Tafazzin (Tafazzin) in Mus musculus

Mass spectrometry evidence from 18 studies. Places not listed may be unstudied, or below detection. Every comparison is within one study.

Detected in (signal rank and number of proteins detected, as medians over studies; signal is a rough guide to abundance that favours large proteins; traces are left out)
cardiomyocytes: #3200 of 5800 (2 studies, 2200 to 4200)
right ventricle: #2900 of 4800 (2 studies, 2600 to 3100)
quadriceps muscle: #2700 of 4000 (1 study)
heart: #3100 of 4800 (7 studies, 1900 to 4000)
left ventricle: #3200 of 4800 (3 studies, 2900 to 3300)
MIN6 cells: #5000 of 8300 (1 study)

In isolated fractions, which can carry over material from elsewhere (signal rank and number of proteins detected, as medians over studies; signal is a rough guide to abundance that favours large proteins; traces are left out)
heart, mitochondria: #870 of 3000 (1 study)

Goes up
subcutaneous white adipose tissue of male C57BL/6J mice | cold (5 °C) vs thermoneutral (30 °C), 3 weeks | 2.1x (n=5)

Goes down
B cells purified from lymph nodes of adult C57BL/6 mice | anti-CD40 (40 h) vs naive | quantified only in naive (n=3)
B cells purified from lymph nodes of adult C57BL/6 mice | anti-IgM (40 h) vs naive | quantified only in naive (n=3)
B cells purified from lymph nodes of adult C57BL/6 mice | anti-IgM + anti-CD40 (40 h) vs naive | quantified only in naive (n=3)
B cells purified from lymph nodes of adult C57BL/6 mice | anti-IgM + IL-4 (40 h) vs naive | quantified only in naive (n=3)
ultrapure mitochondria isolated from hearts of 17-week-old mice | Ssbp1 knockout vs control | 1.7x (n=5)
heart tissue of mice | heterozygous Chchd10 mutant knock-in vs wild type | 2.4x (n=4)